# nfrA1 (FMN reductase (NADPH)) in Bacillus subtilis

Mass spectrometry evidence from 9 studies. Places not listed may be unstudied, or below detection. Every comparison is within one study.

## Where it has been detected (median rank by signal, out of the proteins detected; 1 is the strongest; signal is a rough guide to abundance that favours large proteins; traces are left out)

• spores and germinating cells [#140 of 1500 (1 study)]
• spores [#310 of 1300 (1 study)]
• pellicle biofilm [#770 of 2500 (1 study)]
• cultured cells [#680 of 1700 (6 studies, 350 to 1000)]

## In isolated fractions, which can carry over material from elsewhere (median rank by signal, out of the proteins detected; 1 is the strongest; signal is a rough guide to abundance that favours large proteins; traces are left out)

• cultured cells, soluble fraction [#340 of 1700 (1 study)]

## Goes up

• Bacillus subtilis PY79 wild-type cells | 3% ethanol (60 min) vs untreated | 9.6x (n=3)
• Bacillus subtilis PY79 cells with clean deletion of rsbRA-rsbS and all other stressosome components | 3% ethanol (60 min) vs untreated, in stressosome deletion strain | 10x (n=3)
• Bacillus subtilis PY79 cells with stop codons in rsbRA and rsbS and deletion of other stressosome components | 3% ethanol (60 min) vs untreated, in rsbRA/rsbS stop-codon strain | 5.7x (n=3)
• Bacillus subtilis cultures grown in LB medium at 37 °C | 15 min at 54 °C vs before heat shock, wild type | 2.5x (n=3)
• Bacillus subtilis cultures grown in LB medium at 37 °C | 30 min at 54 °C vs before heat shock, wild type | 2.6x (n=3)
• Bacillus subtilis cultures grown in LB medium at 37 °C | 15 min at 54 °C vs before heat shock, ymcA deletion | 2.9x (n=3)
• Bacillus subtilis cultures grown in LB medium at 37 °C | 30 min at 54 °C vs before heat shock, ymcA deletion | 3.3x (n=3); this study has 2 more such comparisons
• Bacillus subtilis 168 cells grown in LB | ymcA deletion vs wild type, late exponential phase | 2.3x (n=4)
• pellicle biofilm of Bacillus subtilis NCIB 3610 | 20 h vs 8 h of biofilm growth | 2.4x (n=3)
• pellicle biofilm of Bacillus subtilis NCIB 3610 | 32 h vs 8 h of biofilm growth | 2.8x (n=3)